Arabidopsis thaliana XYL1, Alpha-xylosidase 1

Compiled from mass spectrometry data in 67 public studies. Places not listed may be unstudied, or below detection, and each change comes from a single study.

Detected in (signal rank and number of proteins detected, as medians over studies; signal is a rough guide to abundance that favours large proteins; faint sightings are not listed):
- leaf epidermis — #200 of 3700 (1 study)
- leaf epidermis (Arabidopsis thaliana with Fusarium graminearum) — #220 of 3600 (1 study)
- root — #310 of 5700 (6 studies, 180 to 640)
- shoot — #320 of 4100 (6 studies, 120 to 520)
- leaf trichomes — #170 of 940 (1 study)
- seed — #220 of 1400 (3 studies, 170 to 270)
- seedling — #460 of 3800 (18 studies, middle half 280 to 700)
- rosette — #430 of 2500 (5 studies, 140 to 930)
- leaf — #530 of 2300 (16 studies, middle half 410 to 770)
- whole plant — #790 of 4600 (5 studies, 360 to 1500)
- dry seed — #970 of 2800 (1 study)
- seedling (Arabidopsis thaliana with Actinacidiphila bryophytorum) — #1100 of 2400 (1 study)
- seedling (Arabidopsis thaliana with Actinacidiphila cocklensis) — #1200 of 2400 (1 study)

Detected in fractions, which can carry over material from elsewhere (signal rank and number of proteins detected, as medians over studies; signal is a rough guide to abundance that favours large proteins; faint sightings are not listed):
- leaf, cell wall — #4 of 2300 (1 study)
- inflorescence, nuclei-enriched extract — #16 of 3200 (1 study)
- leaf apoplast, apoplastic fluid — #41 of 1400 (2 studies, 36 to 46)
- leaf apoplast, apoplastic fluid (Arabidopsis thaliana with Albugo candida) — #58 of 2000 (1 study)
- leaf nuclei, nuclear extract — #54 of 1600 (1 study)
- leaf apoplast, apoplastic fluid (Arabidopsis thaliana with Albugo laibachii) — #72 of 2000 (1 study)
- rosette, apoplast — #46 of 820 (1 study)
- hypocotyl, membranes — #120 of 910 (1 study)
- seed, monosomes — #330 of 6300 (1 study)
- leaf, soluble fraction — #140 of 790 (1 study)
- seed, polysomes — #380 of 5300 (1 study)
- leaf, apoplastic fluid — #280 of 1300 (1 study)
- root, plasma membrane — #710 of 4800 (1 study)

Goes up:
- phosphate vs phosphate-starved — Arabidopsis thaliana suspension cell cultures — 9.1x (n=4)
- phosphite vs phosphate-starved — Arabidopsis thaliana suspension cell cultures — 1.8x (n=4)
- phosphate vs phosphite — Arabidopsis thaliana suspension cell cultures — 4.8x (n=4)
- G. diazotrophicus PAL5 volatiles (21 days) vs no volatiles — roots of Arabidopsis thaliana seedlings — 2.1x (n=3)
- 150 mM NaCl for 2 days vs untreated, in Col-0 — seedlings of Arabidopsis thaliana Col-0 — 1.8x (n=3)
- light-grown vs dark-grown — Arabidopsis thaliana cell suspension cultures — 9.2x (n=4)

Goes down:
- combined high light and chilling stress (72 h) vs control conditions, in Col-0 — rosette leaves of Arabidopsis thaliana Col-0 plants — 1.5x (n=3)
- proUBQ10::sfGFP-MfnG (OMY-producing) vs wild type — roots of 14-day-old Arabidopsis thaliana seedlings grown on MS Gelzan plates — 1.6x (n=3)
- 48 h vs 26 h after imbibition — seeds of Arabidopsis thaliana Col-0 — 2.1x (n=3)
- 72 h vs 48 h after imbibition — seeds of Arabidopsis thaliana Col-0 — 1.6x (n=3)
- Cvi-0 vs Col-0, imbibed seeds, polysomal fraction — seeds of Arabidopsis thaliana accession Cvi-0 vs seeds of Arabidopsis thaliana accession Col-0 — 2.2x (n=3)
- gun1-101 clpc1 double mutant (20 days) vs wild type (11 days) — seedlings of Arabidopsis thaliana Col-0 — 2.2x (n=3)
- var1-1 mutant vs wild type, under cold stress at 12 °C — whole Arabidopsis thaliana plants — 2.2x (n=3)
- nitrogen starvation vs control with nitrogen — Arabidopsis thaliana Col-0 plants — 8.1x (n=4)
- nitrogen starvation vs control with nitrogen, in atg5 knockout — Arabidopsis thaliana plants — 10x (n=4)
- nitrogen starvation vs control with nitrogen, in atg7 knockout — Arabidopsis thaliana plants — 9.6x (n=4)
- nitrogen starvation vs control with nitrogen, in atg8 nine-gene mutant — Arabidopsis thaliana plants — 4.5x (n=4)